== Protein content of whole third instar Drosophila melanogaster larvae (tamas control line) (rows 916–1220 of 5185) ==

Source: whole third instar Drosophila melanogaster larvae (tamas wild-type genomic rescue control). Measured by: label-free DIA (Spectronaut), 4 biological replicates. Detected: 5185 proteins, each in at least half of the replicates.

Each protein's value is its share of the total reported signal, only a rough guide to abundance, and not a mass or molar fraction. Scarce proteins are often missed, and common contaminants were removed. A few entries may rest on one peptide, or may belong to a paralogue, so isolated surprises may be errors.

AsnRS (Asparagine--tRNA ligase, cytoplasmic) [Q9V434]: 0.014%; Dhrs4 (Dehydrogenase/reductase 4) [Q9VRJ4]: 0.014%; Ccp84Ad (Ccp84Ad) [O97061]: 0.014%; Rpn8 (26S proteasome non-ATPase regulatory subunit 7) [P26270]: 0.014%; eIF4E1 (Eukaryotic translation initiation factor 4E1) [P48598]: 0.014%; BcDNA:RE21592 (Uncharacterized protein) [A0A0B4KI23]: 0.014%; Cont (Contactin) [Q9VN14]: 0.014%; ND-24 (NADH dehydrogenase (Ubiquinone) 24 kDa subunit, isoform A) [Q9VX36]: 0.014%; Vha100-4 (V-type proton ATPase subunit a) [Q9VE77]: 0.014%; eca (Transmembrane emp24 domain-containing protein eca) [Q9I7K5]: 0.014%.
BcDNA:RH54117 (Uncharacterized protein, isoform C) [A0A0B4K6E6]: 0.014%; Cyp12c1 (Probable cytochrome P450 12c1, mitochondrial) [Q9VVR9]: 0.014%; His1 (Histone H1) [P02255]: 0.014%; Gabat ((S)-3-amino-2-methylpropionate transaminase) [Q9VW68]: 0.014%; mRpL16 (Large ribosomal subunit protein uL16m) [Q9W547]: 0.014%; Dmel\CG17919 (GH14494p) [Q9VI09]: 0.014%; Trap1 (Heat shock protein 75 kDa, mitochondrial) [A1Z6L9]: 0.013%; scb (Integrin alpha-PS3) [O44386]: 0.013%; Naa15-16 (N(Alpha)-acetyltransferase 15/16, isoform A) [Q9VWI2]: 0.013%; ReepB (Receptor expression-enhancing protein) [A1Z9M2]: 0.013%.
Tom40 (Mitochondrial import receptor subunit TOM40 homolog 1) [Q9U4L6]: 0.013%; Dmel\CG16758 (Purine nucleoside phosphorylase) [M9ND26]: 0.013%; CtsF (Cathepsin F) [Q9VN93]: 0.013%; shi (Dynamin) [E1JJA4]: 0.013%; JhI-26 (Juvenile hormone-inducible protein 26) [Q7K0P0]: 0.013%; atl (Atlastin) [Q9VC57]: 0.013%; Acsf2 (Medium-chain acyl-CoA ligase ACSF2, mitochondrial) [Q9VMR6]: 0.013%; EloB (Elongin-B) [O44226]: 0.013%; Arc1 (Activity-regulated cytoskeleton associated protein 1) [Q7K1U0]: 0.013%; scf (Reticulocalbin-3) [Q9W0H8]: 0.013%.
Gos28 (Golgi SNAP receptor complex member 1) [Q9VE50]: 0.013%; BcDNA:RH27395 (Uncharacterized protein, isoform N) [A0A0B4K7G1]: 0.013%; CK01296 (Translocon-associated protein subunit gamma) [Q9VL69]: 0.013%; Dmel\CG4752 (FI03324p) [Q9W247]: 0.013%; cpa (F-actin-capping protein subunit alpha) [Q9W2N0]: 0.013%; Tsp42Ef (Tetraspanin) [Q7K010]: 0.013%; Sirup (Succinate dehydrogenase assembly factor 4, mitochondrial) [Q9VLU6]: 0.013%; Indy (Protein I'm not dead yet) [Q9VVT2]: 0.013%; AP-2alpha (AP-2 complex subunit alpha) [P91926]: 0.013%; Dmel\CG13323 (IP04046p) [Q4V4H7]: 0.013%.
Dmel\CG1902 (SD04017p) [Q7K1M4]: 0.013%; LysS (Lysozyme S) [P37160]: 0.013%; Fkbp14 (peptidylprolyl isomerase) [Q9V3V2]: 0.013%; CG11334 (Methylthioribose-1-phosphate isomerase) [Q9V9X4]: 0.013%; Pfdn2 (Probable prefoldin subunit 2) [Q9VTE5]: 0.013%; Ggamma1 (Guanine nucleotide-binding protein subunit gamma-1) [P38040]: 0.013%; Acox3 (Acyl-coenzyme A oxidase) [B7Z028]: 0.013%; Dmel\CG31800 (Uncharacterized protein) [Q8INX1]: 0.013%; eIF3j (Eukaryotic translation initiation factor 3 subunit J) [Q7K550]: 0.013%; Dmel\CG4306 (Gamma-glutamylcyclotransferase) [Q9VVP9]: 0.013%.
ERp44 (Endoplasmic reticulum protein 44, isoform A) [Q95TL8]: 0.013%; Rpn13 (Proteasomal ubiquitin receptor ADRM1 homolog) [Q7K2G1]: 0.013%; CkIIalpha (Casein kinase II subunit alpha) [P08181]: 0.013%; TwdlO (RT02919p) [Q9VBD8]: 0.013%; endos (Endosulfine, isoform A) [Q9VUB8]: 0.013%; CCT1 (T-complex protein 1 subunit alpha) [P12613]: 0.013%; Arpc4 (Actin-related protein 2/3 complex subunit 4) [Q9VMH2]: 0.013%; shv (DnaJ homolog shv) [Q9VPQ2]: 0.013%; Cpr65Ea (Cuticular protein 65Ea) [Q9VS12]: 0.013%; Rpt4 (Regulatory particle triple-A ATPase 4) [Q9W414]: 0.013%.
CK02656 (Uncharacterized protein, isoform B) [Q9VPJ9]: 0.013%; Cyp12a5 (Probable cytochrome P450 12a5, mitochondrial) [Q9VE01]: 0.013%; Hrb27C (Heterogeneous nuclear ribonucleoprotein 27C) [P48809]: 0.013%; anon-WO02059370.13 (Carboxypeptidase) [Q9VDT5]: 0.013%; Mecr (Enoyl-[acyl-carrier-protein] reductase, mitochondrial) [Q9V6U9]: 0.013%; CG10727 (Uncharacterized protein, isoform A) [Q9VRR3]: 0.013%; Arp3 (Actin-related protein 3) [P32392]: 0.013%; GCS2alpha (Glucosidase II subunit alpha) [Q7KMM4]: 0.013%; ATP6AP2 (ATPase H(+)-transporting accessory protein 2) [Q9VHG4]: 0.013%; mcw (SD01558p) [Q8T9G7]: 0.013%.
Txl (AT08565p) [Q9VRP3]: 0.013%; TRAM (Translocating chain-associated membrane protein) [Q9W5C2]: 0.013%; Ndg (Nidogen) [A1Z877]: 0.013%; Nipsnap (Protein NipSnap) [Q9VXK0]: 0.013%; Rpn11 (26S proteasome non-ATPase regulatory subunit 14) [Q9V3H2]: 0.013%; bsf (Leucine-rich PPR motif-containing protein, mitochondrial) [Q9VJ86]: 0.013%; rhea (Rhea, isoform B) [Q9VSL8]: 0.012%; CtBP (C-terminal binding protein, isoform G) [A0A0B4KHB2]: 0.012%; Mal-A6 (alpha-glucosidase) [A1Z7F1]: 0.012%; Dmel\CG5946 (NADH-cytochrome b5 reductase) [Q4LDP7]: 0.012%.
Ivd (Isovaleryl-CoA dehydrogenase, mitochondrial) [Q9VSL9]: 0.012%; epsilonCOP (Coatomer subunit epsilon) [Q9Y0Y5]: 0.012%; mod (DNA-binding protein modulo) [P13469]: 0.012%; Dmel\CG11349 (MIP31077p) [Q9VZB5]: 0.012%; Polr2D (DNA-directed RNA polymerase II subunit Rpb4) [Q9VEA5]: 0.012%; Prx4 (thioredoxin-dependent peroxiredoxin) [Q9V3Q4]: 0.012%; Neb-cGP (Neb-cGP, isoform A) [Q9W2U8]: 0.012%; NimB3 (GEO11169p1) [Q2PDU0]: 0.012%; bor (ATPase family AAA domain-containing protein 3A homolog) [Q9VEX6]: 0.012%; MFS3 (Major facilitator superfamily transporter 3) [Q9VPX2]: 0.012%.
G6pd (Glucose-6-phosphate 1-dehydrogenase) [P12646]: 0.012%; Sh3beta (Sh3beta, isoform E) [M9MRQ6]: 0.012%; TwdlB (TweedleB) [Q9VBE0]: 0.012%; rngo (AT13091p) [Q9VXF9]: 0.012%; eIF3g1 (Eukaryotic translation initiation factor 3 subunit G-1) [Q9W4X7]: 0.012%; Ssadh (Succinate-semialdehyde dehydrogenase) [Q9VBP6]: 0.012%; ValRS (Valine--tRNA ligase) [Q0E993]: 0.012%; Gnpda (Glucosamine-6-phosphate deaminase) [Q9VMP9]: 0.012%; Obp56e (Odorant-binding protein 56e, isoform B) [A0A0B4LFW3]: 0.012%; rin (AT27578p) [Q9VFT4]: 0.012%.
Sgs5bis (Sgs5bis) [Q9VEI6]: 0.012%; cos (Kinesin-like protein costa) [O16844]: 0.012%; pix (Protein Pixie) [Q9VSS1]: 0.012%; Cpr11A (Cuticular protein 11A) [Q9VYM5]: 0.012%; bel (ATP-dependent RNA helicase bel) [Q9VHP0]: 0.012%; Inos (Inositol-3-phosphate synthase) [O97477]: 0.012%; IleRS (Isoleucine--tRNA ligase, cytoplasmic) [Q8MSW0]: 0.012%; Dad1 (Dolichyl-diphosphooligosaccharide--protein glycosyltransferase subunit DAD1) [Q9VLM5]: 0.012%; UbcE2H (Ubiquitin-conjugating enzyme E2 H) [Q7JW03]: 0.012%; Oadh (Probable 2-oxoadipate dehydrogenase complex component E1 homolog) [Q9VA02]: 0.012%.
Atg3 (Ubiquitin-like-conjugating enzyme ATG3) [Q9VVS6]: 0.012%; Rpn12 (26S proteasome non-ATPase regulatory subunit 8) [Q9V436]: 0.012%; sel (Protein seele) [Q7JXF7]: 0.012%; shrb (Charged multivesicular body protein 4) [Q8T0Q4]: 0.012%; CG8810 (GEO02273p1) [A1Z933]: 0.012%; RpL35A (Large ribosomal subunit protein eL33) [Q9VNB9]: 0.012%; primo-1 (Low molecular weight phosphotyrosine protein phosphatase 1) [P82890]: 0.012%; Sgs3 (Salivary glue protein Sgs-3) [P02840]: 0.012%; Unc-115a (Uncoordinated 115a, isoform G) [A0A0B4LGY1]: 0.012%; GstD9 (Glutathione S transferase D9, isoform A) [Q9VGA0]: 0.012%.
Rpt6 (26S proteasome regulatory subunit 8) [O18413]: 0.012%; Dmel\CG4962 (GEO07736p1) [Q9VV21]: 0.012%; Ugt35A1 (LD21102p) [Q9VGS9]: 0.012%; Usp5 (Ubiquitin carboxyl-terminal hydrolase) [Q9VZU7]: 0.012%; TM9SF4 (Transmembrane 9 superfamily member) [Q9V3N6]: 0.012%; BcDNA:RH17411 (GEO09647p1) [Q7JRC0]: 0.012%; EG:103E12.2 (GH18858p) [Q9W5B4]: 0.012%; CD98hc (alpha-glucosidase) [A0A0B4KFA6]: 0.012%; SdhC (RH44771p) [Q9VGS3]: 0.012%; Gcst (Aminomethyltransferase) [Q9VKR4]: 0.012%.
Nepl21 (Neprilysin-like 21) [Q9Y136]: 0.012%; ND-ASHI (NADH dehydrogenase [ubiquinone] 1 beta subcomplex subunit 8, mitochondrial) [Q9W3X7]: 0.012%; Dmel\CG14564 (DUF4794 domain-containing protein) [Q9VNY3]: 0.011%; colt (Congested-like trachea protein) [Q9VQG4]: 0.011%; Npc2a (NPC intracellular cholesterol transporter 2 homolog a) [Q9VQ62]: 0.011%; Pld3 (GM01519p) [Q9VIF2]: 0.011%; deltaCOP (Coatomer subunit delta) [Q7K7G0]: 0.011%; Galphas (G protein alpha s subunit) [P20354]: 0.011%; Cpr47Eb (Cuticular protein 47Eb) [Q7K0A2]: 0.011%; PpD3 (protein-serine/threonine phosphatase) [Q9VH81]: 0.011%.
yellow-d2 (RH49821p) [Q9W1R0]: 0.011%; Ost48 (Dolichyl-diphosphooligosaccharide--protein glycosyltransferase 48 kDa subunit) [Q24319]: 0.011%; Uba5 (Ubiquitin-like modifier-activating enzyme 5) [Q9VYY3]: 0.011%; Cyp6a23 (Probable cytochrome P450 6a23) [Q9V771]: 0.011%; Clic (Chloride intracellular channel Clic) [Q9VY78]: 0.011%; Ubc10 (Ubiquitin-conjugating enzyme E2-18 kDa) [Q7K738]: 0.011%; Tst1 (Sulfurtransferase) [Q9VG33]: 0.011%; Uev1A (GEO06356p1) [Q9VRL1]: 0.011%; Dbct (Dihydrolipoamide acetyltransferase component of pyruvate dehydrogenase complex) [Q9VXY3]: 0.011%; fat-spondin (Spondin-1) [Q7KN04]: 0.011%.
Cda4 (Chitin deacetylase-like 4) [Q9VR69]: 0.011%; Dmel\CG8993 (GEO01508p1) [Q9W022]: 0.011%; Fkbp39 (39 kDa FK506-binding nuclear protein) [P54397]: 0.011%; EG:22E5.5 (SD06560p) [Q960D4]: 0.011%; Sfxn1-3 (Sideroflexin-1-3) [Q9VN13]: 0.011%; GS [Q9VVA4]: 0.011%; Dpp10 (Venom dipeptidyl peptidase 4) [Q9VMB4]: 0.011%; Dmel\CG1635 (LD44914p) [Q95TK5]: 0.011%; Kyat (FI04487p) [Q8SXC2]: 0.011%; ALiX (ALG-2 interacting protein X) [Q9VB05]: 0.011%.
Cht9 (Chitinase 9) [Q9W2M5]: 0.011%; Pepck2 (Phosphoenolpyruvate carboxykinase [GTP]) [Q7JXB5]: 0.011%; Tmtc1 (Protein O-mannosyl-transferase Tmtc1) [Q9VQE9]: 0.011%; Dmel\CG10562 (GH10454p) [Q961Q8]: 0.011%; Abcd3 (ATP-binding cassette sub-family D member 3) [M9PF96]: 0.011%; Gyg (glycogenin glucosyltransferase) [A0A0B4K7X5]: 0.011%; AP-1gamma (AP-1 complex subunit gamma) [Q86B59]: 0.011%; ACSL1 (Long-chain-fatty-acid--CoA ligase) [E2QCY2]: 0.011%; baf (Barrier-to-autointegration factor) [Q9VLU0]: 0.011%; Pfdn6 (Probable prefoldin subunit 6) [Q9VW56]: 0.011%.
mt:CoI (Cytochrome c oxidase subunit 1) [P00399]: 0.011%; GCS2beta (Glucosidase 2 subunit beta) [Q9VJD1]: 0.011%; anon-WO0172774.138 (GM09977p) [Q9VSC5]: 0.011%; Acsx5 (RE54693p) [Q9VGC5]: 0.011%; eIF2beta (Eukaryotic translation initiation factor 2 subunit 2) [P41375]: 0.011%; Dmel\CG4653 (trypsin) [Q9VXC6]: 0.011%; Gs1l (Probable pseudouridine-5'-phosphatase) [Q94529]: 0.011%; Pu (GTP cyclohydrolase 1) [P48596]: 0.011%; Dmel\CG15369 (GEO12084p1) [Q9W370]: 0.011%; CAP (CAP, isoform V) [A0A0B4K6W0]: 0.011%.
Sams (S-adenosylmethionine synthase) [P40320]: 0.011%; VhaAC45 (V-type proton ATPase subunit S1) [Q7JR49]: 0.011%; ND-B14.5B (NADH dehydrogenase [ubiquinone] 1 subunit C2) [Q9VQM2]: 0.011%; Jon66Ci (trypsin) [Q9VSJ1]: 0.011%; Spn42Da (IP16419p) [Q7K8Y3]: 0.011%; Hpd (4-hydroxyphenylpyruvate dioxygenase) [Q9VPF3]: 0.011%; AOX3 (Aldehyde oxidase 3, isoform A) [Q9VF51]: 0.011%; Hf (GH03980p) [Q9VIQ4]: 0.011%; EG:BACR7A4.14 (EG:BACR7A4.14 protein) [Q9U1L2]: 0.011%; BcDNA:RE63412 (E2 ubiquitin-conjugating enzyme) [M9PG40]: 0.011%.
speck (Arylalkylamine N-acetyltransferase 1) [Q94521]: 0.011%; Cyt-b5-r (Cytochrome b5-related protein) [P19967]: 0.011%; MRP (ABC-type glutathione-S-conjugate transporter) [Q7KTC1]: 0.011%; DNaseII (Deoxyribonuclease II) [Q9VED8]: 0.011%; Lst (Limostatin, isoform B) [A0A0B4K762]: 0.011%; Dip-C (Xaa-Pro dipeptidase) [Q9VG79]: 0.011%; Mo25 (Protein Mo25) [P91891]: 0.01%; Dmel\CG11444 (GM14292p) [Q9W4J4]: 0.01%; Lam (Lamin Dm0) [P08928]: 0.01%; eIF3e (Eukaryotic translation initiation factor 3 subunit E) [O77410]: 0.01%.
Uch-L5 (Ubiquitin carboxyl-terminal hydrolase) [Q9XZ61]: 0.01%; Ostgamma (GH11935p) [Q8SY53]: 0.01%; eIF4B (Eukaryotic initiation factor 4B) [Q7PLL3]: 0.01%; Dmel\CG8773 (Aminopeptidase) [Q9VFX0]: 0.01%; Ubc7 (Ubiquitin-conjugating enzyme E2 G2) [Q9VXE8]: 0.01%; Dmel\CG13850 (GH07286p) [Q9VD14]: 0.01%; Pep (Zinc finger protein on ecdysone puffs) [P41073]: 0.01%; Rala (Ras-related protein Ral-a) [P48555]: 0.01%; Dmel\CG31087 (Uncharacterized protein, isoform A) [Q9VBS6]: 0.01%; Cpr31A (Cuticular protein 31A) [Q8IPD5]: 0.01%.
ND-B15 (NADH dehydrogenase [ubiquinone] 1 beta subcomplex subunit 4) [Q6IDF5]: 0.01%; BcDNA:RE07994 (Nucleolar protein 16) [Q9V9U9]: 0.01%; 128up (Guanylate binding protein 128up) [P32234]: 0.01%; mgr (Prefoldin subunit 3) [Q9VGP6]: 0.01%; Acbp1 (Acyl-CoA binding protein 1, isoform A) [Q9VLS4]: 0.01%; tmod (Tropomodulin, isoform Q) [A0A0B4KHW6]: 0.01%; Yip1d1 (Protein YIPF) [Q9VK46]: 0.01%; Acox57D-p (Acyl-coenzyme A oxidase) [Q9W2G9]: 0.01%; Sec23 (Protein transport protein SEC23) [Q9VNF8]: 0.01%; CG13805 (Chitin-binding type-2 domain-containing protein) [Q9W030]: 0.01%.
RpS12 (Small ribosomal subunit protein eS12) [P80455]: 0.01%; VhaM9.7-b (V-type proton ATPase subunit) [Q9VP18]: 0.01%; Lmpt (LD46723p) [Q9VVB5]: 0.01%; GstD5 (Glutathione S-transferase D5) [Q9VG95]: 0.01%; Fib (rRNA 2'-O-methyltransferase fibrillarin) [Q9W1V3]: 0.01%; Nsf2 (Vesicle-fusing ATPase 2) [P54351]: 0.01%; TwdlX (IP11207p) [Q8IR11]: 0.01%; Pxn (Peroxidasin) [Q9VZZ4]: 0.01%; Cpr67Fb (Cuticular protein 67Fb) [Q9VTC8]: 0.01%; Tsp42Ee (Tetraspanin) [Q7KJ73]: 0.01%.
Gba1a (Glucosylceramidase) [Q9VCJ4]: 0.01%; Mal-A5 (alpha-glucosidase) [Q5U124]: 0.01%; Hrb98DE (Heterogeneous nuclear ribonucleoprotein A1) [P07909]: 0.01%; CalpA (Calpain-A) [Q11002]: 0.01%; DhpD (Guanine deaminase) [Q9VMY9]: 0.01%; Dmel\CG44242 (GM12693p) [B7YZH7]: 0.01%; Nmt (Glycylpeptide N-tetradecanoyltransferase) [O61613]: 0.01%; Plap (Phospholipase A2 activator protein, isoform A) [Q9VPY2]: 0.01%; Galk (GH11113p) [Q95U34]: 0.0099%; Rpn10 (26S proteasome non-ATPase regulatory subunit 4) [P55035]: 0.0099%.
anon-37B-2 (Calcium load-activated calcium channel) [Q9VJ11]: 0.0099%; Pka-R2 (cAMP-dependent protein kinase type II regulatory subunit) [P81900]: 0.0099%; zormin (Zormin, isoform J) [M9PBJ1]: 0.0099%; Dmel\CG14630 (Gamma-butyrobetaine dioxygenase) [Q9W5B5]: 0.0099%; Vha16-1 (V-type proton ATPase 16 kDa proteolipid subunit c) [P23380]: 0.0098%; SmE (Probable small nuclear ribonucleoprotein E) [Q9VLV5]: 0.0098%; Ccdc56 (Cytochrome c oxidase assembly factor 3, mitochondrial) [P0DKM0]: 0.0098%; Snx3 (Sorting nexin-3) [Q9VG51]: 0.0098%; CG30022;CG30023 (Persulfide dioxygenase ETHE1, mitochondrial) [Q86PD3]: 0.0097%; Dmel\CG1368 (Cuticle protein 16.5) [Q9VY62]: 0.0097%.
PH4alphaMP (procollagen-proline 4-dioxygenase) [Q9VA65]: 0.0097%; Hex-C (Phosphotransferase) [Q7JYW9]: 0.0097%; Dci (Dodecenoyl-CoA delta-isomerase) [Q9W0M0]: 0.0097%; Dmel\CG9953 (Serine protease K12H4.7) [Q9VS02]: 0.0097%; Psat (Phosphoserine aminotransferase) [Q9VAN0]: 0.0097%; Pepck1 (Phosphoenolpyruvate carboxykinase [GTP]) [P20007]: 0.0097%; Sccpdh1 (AT14148p) [Q9VN86]: 0.0097%; Dmel\CG6567 (palmitoyl-protein hydrolase) [Q9VGV9]: 0.0097%; Dera (deoxyribose-phosphate aldolase) [Q7K209]: 0.0096%; zda (peptidylprolyl isomerase) [Q7K3D4]: 0.0096%.
nrv2 (Sodium/potassium-transporting ATPase subunit beta-2) [Q24048]: 0.0096%; Mpi (mannose-6-phosphate isomerase) [Q9VH77]: 0.0096%; FeCh (Ferrochelatase, mitochondrial) [Q9V9S8]: 0.0095%; Dmel\CG8774 (Aminopeptidase) [Q9VFW8]: 0.0095%; Dmel\CG5399 (GH25158p) [Q9VF46]: 0.0095%; Sqor (Sulfide:quinone oxidoreductase, mitochondrial) [Q9VZF6]: 0.0095%; ppl (Glycine cleavage system H protein, mitochondrial) [Q9U616]: 0.0095%; Atox1 (Copper transport protein ATOX1) [M9PD88]: 0.0095%; TwdlM (RE40518p) [Q9VBE2]: 0.0095%; Adss (Adenylosuccinate synthetase) [Q9Y0Y2]: 0.0095%.
SF2 (LD40489p) [Q9V3W7]: 0.0095%; Ccp84Ab (Ccp84Ab) [O97059]: 0.0095%; Dmel\CG2772 (Lipase) [Q9VQQ5]: 0.0095%; Spp (SD07518p) [Q9VPQ7]: 0.0095%; PDCD-5 (GEO07442p1) [Q9VUZ8]: 0.0094%; GstE11 (Glutathione S transferase E11, isoform A) [Q7JVZ8]: 0.0094%; GstD4 (Glutathione S-transferase D4) [Q9VG96]: 0.0094%; Dmel\CG3588 (Uncharacterized protein, isoform I) [M9PGW5]: 0.0094%; YME1L (ATP-dependent zinc metalloprotease YME1L) [F3YDF1]: 0.0094%; hebe (GH10642p) [Q7K568]: 0.0094%.
pdgy (Luciferin 4-monooxygenase) [Q9VXZ8]: 0.0094%; Idgf1 (Chitinase-like protein Idgf1) [Q8MM24]: 0.0093%; Ref1 (LD24793p) [Q9V3E7]: 0.0093%; Prosbeta7 (Proteasome subunit beta type-4) [Q9VNA5]: 0.0093%; Dmel\CG8128 (FI03680p) [Q9VXR9]: 0.0092%; Dmel\CG31370 (IP10876p) [Q9VBS8]: 0.0092%; Inx2 (Innexin inx2) [Q9V427]: 0.0092%; Dmel\CG10211 (LD42267p) [Q9VJ80]: 0.0092%; Srx (Sulfiredoxin) [M9MSF7]: 0.0092%; BcDNA:AT13707 (Uncharacterized protein, isoform E) [A1Z8I8]: 0.0092%.
S6k (Ribosomal protein S6 kinase) [Q94533]: 0.0092%; Dmel\CG1304 (trypsin) [Q9VRD1]: 0.0092%; ND-B17 (GM23292p) [Q9V3W2]: 0.0092%; Dmel\CG8839 (LD05247p) [Q7K2E1]: 0.0091%; Spn27A (Serine protease inhibitor 27A) [Q9V3N1]: 0.0091%; nebu (HL01062p) [Q9VU17]: 0.0091%; Dmel\CG9673 (trypsin) [Q9VXC7]: 0.0091%; Dmel\CG1143 (Uncharacterized protein, isoform A) [Q9VZZ1]: 0.0091%; Mppa (Mitochondrial-processing peptidase subunit alpha) [Q7K3W2]: 0.0091%; yellow-c (Protein yellow) [Q9VJQ3]: 0.0091%.
Jhbp7 (Juvenile hormone binding protein 7) [Q9VBV4]: 0.0091%; CG8306 (Putative fatty acyl-CoA reductase CG8306) [Q960W6]: 0.0091%; jar (Myosin heavy chain 95F) [Q01989]: 0.009%; PCNA (Proliferating cell nuclear antigen) [P17917]: 0.009%; Dmel\CG11309 (GH24315p) [Q9VP52]: 0.009%.